== Sus scrofa ORMDL1 ORM1-like protein [F1RXU4] ==

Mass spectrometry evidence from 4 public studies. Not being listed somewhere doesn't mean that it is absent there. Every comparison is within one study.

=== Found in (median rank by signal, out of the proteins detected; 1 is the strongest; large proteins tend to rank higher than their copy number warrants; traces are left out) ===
- stomach fundus	rank 450 of 2400 (1 study)
- duodenum	rank 760 of 3500 (1 study)
- granulosa cells	rank 1300 of 3100 (1 study)
- pancreatic ductal organoids	rank 2800 of 8300 (1 study)
- anterior pituitary cells	rank 3500 of 6400 (1 study)